Cell division control protein 15 (cdc15), Schizosaccharomyces pombe

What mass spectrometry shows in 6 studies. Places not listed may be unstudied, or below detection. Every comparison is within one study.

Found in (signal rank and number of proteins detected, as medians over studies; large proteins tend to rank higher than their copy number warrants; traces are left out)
  cultured cells  #1000 of 2400 (4 studies, 650 to 1300)

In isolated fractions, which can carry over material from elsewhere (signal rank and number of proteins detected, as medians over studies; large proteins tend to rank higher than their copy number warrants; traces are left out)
  cultured cells, culture medium  #350 of 2800 (1 study)

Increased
  thiamine (3 h, slp1 repression) vs no thiamine (3 h) [fission yeast p41-nmt1:slp1 cells grown in EMM]: 2.6x (n=4)
  thiamine (4 h, slp1 repression) vs 0 h [fission yeast p41-nmt1:slp1 cells grown in EMM]: 3.3x (n=4)
  thiamine (5 h, slp1 repression) vs 0 h [fission yeast p41-nmt1:slp1 cells grown in EMM]: 3.6x (n=4)
  thiamine (6 h, slp1 repression) vs 0 h [fission yeast p41-nmt1:slp1 cells grown in EMM]: 3.3x (n=4)
  phosphate-free medium for 8 h vs before starvation [Schizosaccharomyces pombe whole-cell lysates]: 1.4x
  phosphate-free medium for 12 h vs before starvation [Schizosaccharomyces pombe whole-cell lysates]: 1.4x
  phosphate-free medium for 24 h vs before starvation [Schizosaccharomyces pombe whole-cell lysates]: 1.4x